# Caenorhabditis elegans UDP-GlucuronosylTransferase (ugt-1)

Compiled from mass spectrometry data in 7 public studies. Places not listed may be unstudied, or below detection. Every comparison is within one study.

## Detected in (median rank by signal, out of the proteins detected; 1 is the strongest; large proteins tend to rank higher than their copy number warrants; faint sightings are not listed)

intestine  rank 590 of 1800 (1 study)
young adult  rank 1000 of 5200 (2 studies, 840 to 1300)
whole body  rank 2100 of 5000 (2 studies, 1700 to 2400)
dauer larva  rank 1800 of 3100 (1 study)
larva  rank 1900 of 3300 (1 study)
whole animal  rank 2700 of 6000 (1 study)

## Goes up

daf-2(e1370) vs wild type, both at day 15 of adulthood, in whole adult C. elegans worms: 2× (n=4)

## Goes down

day 5 vs day 1 of adulthood, wild type, in whole adult C. elegans worms: 3.8× (n=4)
day 15 vs day 1 of adulthood, wild type, in whole adult C. elegans worms: 2.1× (n=4)
cisplatin (300 ug/ml, 6 h) vs untreated, in 1-day-old adult Caenorhabditis elegans wild-type worms: 1.4× (n=4)

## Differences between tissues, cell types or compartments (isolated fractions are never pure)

gonad vs intestine, in Caenorhabditis elegans: quantified only in intestine (n=3)